# TGGT1_215260, carbamoylphosphate synthetase, Toxoplasma gondii

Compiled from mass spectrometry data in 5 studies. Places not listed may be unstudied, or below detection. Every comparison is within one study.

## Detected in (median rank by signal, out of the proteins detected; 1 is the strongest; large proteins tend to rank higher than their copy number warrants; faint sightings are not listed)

tachyzoites — no. 340 of 4400 (3 studies, 250 to 370)
cultured cells — no. 340 of 2600 (1 study)

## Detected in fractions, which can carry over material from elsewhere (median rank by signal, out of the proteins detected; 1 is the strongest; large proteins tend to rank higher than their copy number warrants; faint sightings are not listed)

tachyzoites, exosomes — no. 91 of 320 (1 study)